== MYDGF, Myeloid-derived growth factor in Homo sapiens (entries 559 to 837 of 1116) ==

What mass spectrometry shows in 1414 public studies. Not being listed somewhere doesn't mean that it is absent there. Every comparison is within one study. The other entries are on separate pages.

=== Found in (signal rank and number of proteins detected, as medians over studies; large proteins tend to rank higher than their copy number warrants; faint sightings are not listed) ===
- CaOV3 cells; rank 1500 of 5000 (1 study)
- urine; rank 940 of 2000 (7 studies, 140 to 1800)
- cervical squamous cell carcinoma cells; rank 1700 of 6300 (1 study)
- HMy2.C1R cells; rank 1900 of 7700 (1 study)
- T47D cells; rank 1400 of 4300 (8 studies, middle half 870 to 1800)
- B cells; rank 1500 of 4900 (2 studies, 680 to 2300)
- ocular surface; rank 860 of 1600 (1 study)
- epidermis; rank 700 of 1000 (1 study)
- PNT1A cells; rank 1600 of 5300 (1 study)
- giant cell tumor of bone cells; rank 1800 of 7000 (1 study)
- urothelial tumoroids; rank 1300 of 3800 (1 study)
- myospheres; rank 1100 of 2500 (1 study)
- blood platelets; rank 1100 of 2600 (4 studies, 640 to 2700)
- thyroid; rank 950 of 1900 (1 study)
- pluripotent stem cells; rank 1600 of 5600 (1 study)
- UPMM3 cells; rank 1200 of 3200 (1 study)
- A549 cells (Homo sapiens with Simian adenovirus Y25 with Severe acute respiratory syndrome coronavirus 2); rank 1800 of 6400 (1 study)
- stem cell-derived cerebral organoids; rank 1700 of 5600 (1 study)
- osteosarcoma cells; rank 1900 of 7100 (1 study)
- HBEC3-KT cells; rank 1500 of 4600 (1 study)
- HaCaT cells; rank 1400 of 3900 (7 studies, 78 to 1600)
- HPDE cells; rank 1100 of 2500 (1 study)
- Capan-2 cells; rank 1100 of 2400 (3 studies, 1100 to 1400)
- ileum; rank 1300 of 3500 (1 study)
- subcutaneous adipose tissue; rank 1200 of 3100 (4 studies, 640 to 1700)
- SK-N-BE(2) cells (Homo sapiens with Human alphaherpesvirus 3); rank 1700 of 5600 (1 study)
- KG-1a cells; rank 1800 of 6000 (1 study)
- NCI-H1568 cells; rank 1900 of 7200 (1 study)
- iPSC-derived cardiomyocyte differentiation culture; rank 1500 of 4400 (1 study)
- 1BR3-hTERT cells; rank 2000 of 7400 (1 study)
- HSB-2 cells; rank 1300 of 3300 (1 study)
- OMM2.5 cells; rank 1300 of 3400 (1 study)
- TIG-3 cells; rank 1900 of 6700 (1 study)
- MKN cells; rank 1100 of 2200 (1 study)
- H1975 cells; rank 1300 of 3000 (1 study)
- KARPAS-45 cells; rank 1300 of 3400 (1 study)
- mature scar; rank 870 of 1400 (1 study)
- UPMD2 cells; rank 1300 of 3200 (1 study)
- MOLT-16 cells; rank 1300 of 3400 (1 study)
- BPH1 cells; rank 930 of 1600 (1 study)
- gingiva; rank 880 of 1400 (1 study)
- ALL-SIL cells; rank 1300 of 3300 (1 study)
- LOUCY cells; rank 1400 of 3600 (1 study)
- PEER cells; rank 1400 of 3400 (1 study)
- occipital cortex; rank 1400 of 3800 (1 study)
- lentoid bodies; rank 2200 of 8700 (1 study)
- pheochromocytoma cells; rank 1400 of 3600 (1 study)
- ascending colon; rank 1100 of 2300 (1 study)
- MEG-01 cells; rank 2000 of 7300 (2 studies, 1600 to 2400)
- PL-21 cells; rank 1800 of 5700 (1 study)
- alveoli; rank 880 of 1400 (1 study)
- myocardium; rank 1800 of 6000 (1 study)
- A549 cells (Homo sapiens with Human adenovirus C serotype 5); rank 1800 of 5600 (1 study)
- placental villi (Homo sapiens with Zika virus); rank 1300 of 3200 (1 study)
- glioblastoma stem cells; rank 1300 of 2900 (2 studies, 1100 to 1400)
- LM2 cells; rank 2000 of 7400 (1 study)
- HMC3 cells; rank 2100 of 8100 (2 studies, 1700 to 2600)
- visceral adipose tissue; rank 1100 of 2000 (2 studies, 640 to 1500)
- NB4 cells; rank 1900 of 6000 (1 study)
- iPSC-derived cardiomyocytes; rank 1900 of 6000 (7 studies, 1100 to 3900)
- BxPC-3 cells; rank 1200 of 2400 (1 study)
- HFFF-TERT fibroblasts (Homo sapiens with human cytomegalovirus); rank 1800 of 5800 (1 study)
- UM-UC-3 cells; rank 1600 of 4100 (2 studies, 1400 to 1700)
- TEX cells; rank 2000 of 6800 (1 study)
- intestinal epithelial cell monolayers; rank 1800 of 5500 (1 study)
- fibroblasts (Homo sapiens with Murine respirovirus); rank 2100 of 7300 (1 study)
- LM3 cells; rank 1800 of 5300 (1 study)
- SQ20B cells; rank 1400 of 3200 (1 study)
- 3D intestinal model (Homo sapiens with Entamoeba histolytica); rank 860 of 1200 (1 study)
- nasal mucosa; rank 1200 of 2400 (2 studies, 470 to 2000)
- H9 embryonic stem cells; rank 1700 of 4600 (1 study)
- HD-MB03 cells; rank 1600 of 4300 (2 studies, 1300 to 2000)
- NUGC cells; rank 1200 of 2200 (1 study)
- MEL202 R625G-DEG cells; rank 2200 of 7900 (1 study)
- GP2d cells; rank 2000 of 6200 (1 study)
- HFE cells; rank 1000 of 1700 (1 study)
- testis; rank 1600 of 3900 (2 studies, 1100 to 2000)
- ovarian carcinoma; rank 1700 of 4400 (1 study)
- placental villi; rank 1400 of 3200 (1 study)
- CD8+ CAR-T cells; rank 2000 of 6400 (1 study)
- brainstem; rank 1600 of 4000 (1 study)
- iPSC-derived cardiac cells; rank 2100 of 6800 (1 study)
- oral squamous cell carcinoma; rank 1700 of 4600 (1 study)
- colon organoids; rank 1500 of 3300 (3 studies, 1100 to 1600)
- HGEK-16 gingival keratinocytes (Homo sapiens with Aggregatibacter actinomycetemcomitans); rank 1500 of 3300 (1 study)
- NCI-H1650 cells; rank 1500 of 3300 (1 study)
- dorsolateral prefrontal cortex; rank 1300 of 2800 (1 study)
- CFPAC-1 cells; rank 1200 of 2200 (2 studies, 940 to 1400)
- T2 cells; rank 1700 of 4700 (1 study)
- melanoma tumor; rank 1300 of 2700 (1 study)
- MOLT-4 cells; rank 1900 of 5600 (2 studies, 1700 to 2100)
- glioblastoma tumor; rank 1400 of 3100 (1 study)
- kidney organoids; rank 1600 of 3800 (2 studies, 1300 to 1900)
- intestine; rank 1300 of 2400 (2 studies, 1200 to 1300)
- SUP-T1 cells; rank 1300 of 2700 (2 studies, 1200 to 1500)
- kidney; rank 1400 of 3000 (5 studies, 880 to 2100)
- OCI-AML5 cells; rank 2000 of 5900 (1 study)
- HFE145 cells; rank 1300 of 2400 (1 study)
- bile duct; rank 1800 of 4600 (1 study)
- CHME3 cells; rank 1600 of 3800 (1 study)
- heart; rank 1500 of 3500 (4 studies, 1300 to 2900)
- brain; rank 1800 of 4900 (4 studies, 930 to 3500)
- A549 cells (Homo sapiens with Influenza B virus); rank 1900 of 5300 (1 study)
- colon mucosa; rank 1600 of 3700 (4 studies, 1100 to 1900)
- left ventricle; rank 2000 of 5600 (4 studies, 1200 to 2200)
- A549 cells (Homo sapiens with Severe acute respiratory syndrome coronavirus 2); rank 1700 of 4100 (4 studies, 1100 to 2200)
- skull bone marrow; rank 1700 of 4300 (1 study)
- HCA2 fibroblasts; rank 1200 of 2000 (1 study)
- Mast97 cells; rank 2500 of 8700 (1 study)
- exocrine pancreas parenchyma; rank 1300 of 2500 (1 study)
- uterine fluid; rank 1300 of 2400 (1 study)
- dermal microvascular endothelial cells; rank 2200 of 6700 (2 studies, 2000 to 2300)
- NIH:OVCAR-3 cells; rank 1900 of 4900 (1 study)
- olfactory bulb; rank 1500 of 3300 (1 study)
- Ewing sarcoma xenograft tumors (Homo sapiens with Mus musculus); rank 2000 of 5600 (1 study)
- HGEK-16 gingival keratinocytes (Homo sapiens with Aggregatibacter aphrophilus); rank 1500 of 3300 (1 study)
- HPAC cells; rank 1300 of 2400 (3 studies, 1100 to 2500)
- MDA-MB-468 cells; rank 2100 of 6200 (4 studies, 1200 to 3400)
- pleura; rank 2000 of 5500 (1 study)
- SD-1 cells; rank 2100 of 5700 (1 study)
- iPSC-derived neural cells; rank 2500 of 8300 (1 study)
- ABC-1 cells; rank 1600 of 3300 (1 study)
- induced neurons; rank 2300 of 6900 (4 studies, 1500 to 3000)
- synovial membrane; rank 2300 of 7000 (1 study)
- KCNR cells; rank 2600 of 8700 (1 study)
- endometrium; rank 1700 of 4000 (1 study)
- RD cells (Homo sapiens with Enterovirus A71); rank 1400 of 2600 (1 study)
- skull; rank 1800 of 4200 (2 studies, 1400 to 2200)
- memory T cells; rank 2100 of 5500 (1 study)
- white matter; rank 1500 of 3100 (4 studies, 610 to 2700)
- P12-ICHIKAWA cells; rank 1600 of 3300 (1 study)
- BT-474 cells; rank 2100 of 5800 (4 studies, 1900 to 3300)
- patient-derived tumoroids; rank 2300 of 6600 (1 study)
- hippocampus; rank 1800 of 4100 (2 studies, 1200 to 2400)
- induced pluripotent stem cells; rank 2400 of 7200 (17 studies, middle half 1500 to 2500)
- tonsil; rank 1700 of 3600 (2 studies, 510 to 2800)
- MAST109 cells; rank 2600 of 8700 (1 study)
- small airway; rank 1400 of 2600 (1 study)
- KG-1 cells; rank 2200 of 6000 (1 study)
- C-28/I2 cells; rank 1800 of 3800 (1 study)
- SK-BR-3 cells; rank 2100 of 5600 (3 studies, 1000 to 2600)
- CD3+ T cells; rank 1600 of 3100 (1 study)
- SIG-M5 cells; rank 2200 of 5800 (1 study)
- HCT-15 cells; rank 2200 of 5900 (2 studies, 1900 to 2500)
- mitral valve; rank 1600 of 3000 (1 study)
- skin mast cells; rank 1500 of 2900 (1 study)
- cortical organoids; rank 2000 of 4900 (4 studies, 1800 to 2200)
- colon submucosa/wall; rank 1600 of 3000 (1 study)
- bone marrow stromal stem cells; rank 1700 of 3700 (1 study)
- naive T cells; rank 2100 of 5400 (1 study)
- iPSC-derived myoblasts; rank 2200 of 5700 (1 study)
- K029A cells; rank 2300 of 6600 (1 study)
- A549-ACE2 cells (Homo sapiens with Severe acute respiratory syndrome-related coronavirus); rank 2200 of 5700 (1 study)
- H460 cells; rank 2000 of 4800 (2 studies, 1400 to 2600)
- retinal pigment epithelium; rank 2500 of 7100 (1 study)
- left ventricle myocardium; rank 1500 of 2700 (1 study)
- IMR-32 cells; rank 1600 of 3200 (1 study)
- MDA-MB-231-LM2 cells; rank 2200 of 5600 (1 study)
- right ventricle myocardium; rank 1500 of 2600 (1 study)
- KBM-7 cells; rank 2600 of 7500 (1 study)
- 1321N1 cells; rank 3100 of 11000 (1 study)
- right atrial appendage; rank 1900 of 3900 (1 study)
- H1688 cells; rank 1400 of 2200 (1 study)
- A549-ACE2 cells; rank 2200 of 5700 (3 studies, 560 to 2300)
- adipose tissue mast cells; rank 1600 of 3000 (1 study)
- C1R cells; rank 1400 of 2200 (1 study)
- skeletal muscle; rank 1800 of 3700 (4 studies, 930 to 2400)
- muscle-tendon tissue; rank 1600 of 3000 (1 study)
- A549-ACE2 cells (Homo sapiens with Severe acute respiratory syndrome coronavirus 2); rank 2300 of 5700 (3 studies, 610 to 2400)
- colorectal adenoma; rank 2200 of 5200 (2 studies, 1700 to 2600)
- cerebral cortex; rank 2300 of 5500 (4 studies, 570 to 3700)
- lymph node; rank 1400 of 2000 (1 study)
- umbilical cord blood; rank 1400 of 2200 (1 study)
- cardiac organoids; rank 2200 of 5200 (2 studies)
- kidney cortex; rank 1700 of 3100 (3 studies, 390 to 2200)
- hippocampal graft (Homo sapiens with Mus musculus); rank 2700 of 7600 (1 study)
- HPB-ALL cells; rank 1800 of 3200 (1 study)
- iPSC-derived cardioids; rank 2100 of 4600 (1 study)
- stem cell-derived islets; rank 2100 of 4700 (1 study)
- NALM-6 cells; rank 2800 of 8100 (1 study)
- EBC-1 cells; rank 2200 of 5000 (2 studies, 1500 to 2900)
- iPSC-derived cortical neurons; rank 2300 of 5500 (2 studies, 2000 to 2700)
- SEM cells; rank 2900 of 8100 (1 study)
- A549-hACE2 cells; rank 2600 of 6700 (1 study)
- left atrium; rank 2300 of 5300 (1 study)
- adrenal medulla; rank 1600 of 2400 (1 study)
- bronchial epithelial cells (Homo sapiens with Severe acute respiratory syndrome-related coronavirus); rank 2400 of 5400 (1 study)
- nasal epithelium ALI culture; rank 2100 of 4300 (1 study)
- hESC-derived organoids; rank 2700 of 7200 (1 study)
- ERα-CALUX cells; rank 2200 of 4700 (1 study)
- HGEK-16 gingival keratinocytes (Homo sapiens with Aggregatibacter aphrophilus with Aggregatibacter actinomycetemcomitans); rank 1900 of 3300 (1 study)
- right atrium; rank 2300 of 5200 (2 studies, 2200 to 2400)
- thymus; rank 1800 of 3100 (1 study)
- iPS cells; rank 2100 of 4300 (3 studies, 1000 to 2500)
- Expi293F cells; rank 1900 of 3400 (1 study)
- nasal epithelium ALI culture (Homo sapiens with Severe acute respiratory syndrome coronavirus 2); rank 2100 of 4300 (1 study)
- regulatory T cells; rank 1800 of 3100 (1 study)
- midbrain organoids; rank 2200 of 4400 (2 studies, 1600 to 2700)
- UMRC-2 cells; rank 1600 of 2400 (1 study)
- NCI-H660 cells; rank 3200 of 9500 (1 study)
- blood; rank 1900 of 3400 (1 study)
- kidney tubules; rank 2300 of 5000 (1 study)
- ReN-derived astrocytes; rank 1600 of 2300 (1 study)
- conventional CD4+ T cells; rank 1800 of 3000 (1 study)
- A549-hACE2 cells (Homo sapiens with Severe acute respiratory syndrome coronavirus 2); rank 2700 of 6700 (1 study)
- embryoid bodies; rank 2900 of 7200 (1 study)
- HEL cells; rank 2500 of 5500 (1 study)
- SET-2 cells; rank 2600 of 5900 (1 study)
- SW1990 cells; rank 2800 of 7000 (1 study)
- kidney tubulointerstitium; rank 2800 of 6800 (1 study)
- ovarian clear cell carcinoma cells; rank 2700 of 6100 (1 study)
- HGEK-16 gingival keratinocytes; rank 1900 of 3100 (1 study)
- GSC456 glioblastoma stem cells; rank 2900 of 7000 (1 study)
- medulloblastoma; rank 3000 of 7700 (2 studies, 2200 to 3800)
- HEL92.1.7 cells; rank 2600 of 5800 (1 study)
- MKL-1 cells (Homo sapiens with Merkel cell polyomavirus); rank 2200 of 3900 (1 study)
- A431/CCKBR cells; rank 2100 of 3500 (1 study)
- BeWo b30 cells; rank 2200 of 4000 (1 study)
- differentiated neurons; rank 2000 of 3200 (1 study)
- activated CD4+ T cells; rank 2100 of 3400 (1 study)
- ventricular zone; rank 1800 of 2600 (1 study)
- soleus muscle; rank 2100 of 3600 (1 study)
- neural stem cells; rank 3200 of 8400 (2 studies, 1500 to 5000)
- bronchial epithelial cells (Homo sapiens with Severe acute respiratory syndrome coronavirus 2); rank 2600 of 5400 (1 study)
- SCaBER cells; rank 2700 of 5400 (1 study)
- craniopharyngioma; rank 2200 of 3600 (1 study)
- iPSC-derived neuronal cells; rank 3300 of 7600 (1 study)
- RS4;11 cells; rank 2900 of 5800 (1 study)
- prostate tumor orthograft (Homo sapiens with Mus musculus); rank 2000 of 3000 (1 study)
- Purkinje cells; rank 2200 of 3400 (1 study)
- KM12 cells; rank 2800 of 5500 (2 studies, 2300 to 3300)
- induced regulatory T cells; rank 2300 of 3500 (1 study)
- bronchial epithelial cells; rank 3000 of 5500 (1 study)
- RC-K8 cells; rank 3700 of 7800 (1 study)
- cancer cell lines; rank 3500 of 6900 (2 studies, 3500 to 3600)
- interventricular septum; rank 3100 of 5400 (1 study)
- medulloblastoma tumor; rank 3900 of 8300 (1 study)
- organotypic epidermis; rank 3500 of 6700 (1 study)
- pelvis bone marrow; rank 3300 of 5500 (1 study)
- JJN-3 cells; rank 4200 of 8400 (1 study)
- MCF7 and T47D cells; rank 4100 of 7400 (1 study)
- vertebra bone marrow; rank 3500 of 5400 (1 study)
- HCCLM3 cells; rank 3800 of 5800 (1 study)
- NCI-H929 cells; rank 4900 of 8500 (1 study)

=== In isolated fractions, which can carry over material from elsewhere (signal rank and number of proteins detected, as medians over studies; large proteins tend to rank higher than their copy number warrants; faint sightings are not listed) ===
- MDA-MB-231 cells, membranes; rank 11 of 4300 (1 study)
- HEK293T cells, REEP5-positive ER membrane vesicles; rank 70 of 3700 (1 study)
- IMR-90 cells, soluble fraction; rank 110 of 7100 (1 study)
- HEK293T cells, SEC61b-positive ER membrane vesicles; rank 61 of 1700 (1 study)
- K562 cells, mitochondria soluble fraction; rank 70 of 2200 (1 study)
- fibroblasts, mitochondria-enriched membranes; rank 83 of 3100 (1 study)
- placenta, culture medium; rank 35 of 360 (1 study)
- engineered vascular tissue, soluble extract; rank 210 of 8100 (1 study)
- HEK293F cells, microsomes; rank 180 of 3500 (1 study)
- U2OS cells, mitochondrial membranes; rank 200 of 3600 (1 study)
- bone marrow mesenchymal stromal cells, culture medium; rank 150 of 1900 (1 study)
- adipose-derived mesenchymal stromal cells, culture medium; rank 220 of 3700 (2 studies, 220 to 230)
- fibroblasts, culture medium; rank 160 of 1700 (1 study)
- pancreatic cancer stem cells, culture medium; rank 150 of 1400 (1 study)
- pancreatic ductal adenocarcinoma cells, secretome; rank 230 of 3100 (1 study)
- myeloma plasma cells, cell surface; rank 180 of 2000 (1 study)
- umbilical vein endothelial cells, mitochondria; rank 230 of 2900 (1 study)
- THP-1 macrophages, lipid droplets; rank 170 of 1600 (1 study)
- bone marrow mesenchymal stem cells, culture medium; rank 120 of 760 (2 studies, 100 to 140)
- THP-1 cells, culture medium; rank 200 of 2000 (1 study)
- BJ fibroblasts, protein aggregates; rank 180 of 1500 (1 study)
- Caco-2 cells, culture medium; rank 220 of 2200 (1 study)
- 3D bone model, culture medium; rank 230 of 2300 (1 study)
- pancreatic cancer cells, culture medium; rank 180 of 1300 (1 study)
- RKO cells, culture medium; rank 240 of 2200 (1 study)
- SH-SY5Y cells, extracellular neuromelanin-like granules; rank 220 of 1900 (1 study)
- glioblastoma cells, mitochondria-associated membranes; rank 470 of 7500 (1 study)
- K562 cells, mitochondria insoluble fraction; rank 280 of 2700 (1 study)
- KM12L4a cells, culture medium; rank 300 of 2700 (1 study)
- 1411H cells, culture medium; rank 180 of 990 (1 study)
- colorectal cancer organoids, culture medium; rank 350 of 3700 (1 study)
- stem cells from human exfoliated deciduous teeth, culture medium; rank 280 of 2100 (1 study)
- MDA-MB-231 cells, cytosol; rank 390 of 4200 (1 study)
- activated naive B cells, organelles; rank 130 of 470 (1 study)
- pancreatic stellate cells, culture medium; rank 280 of 2100 (1 study)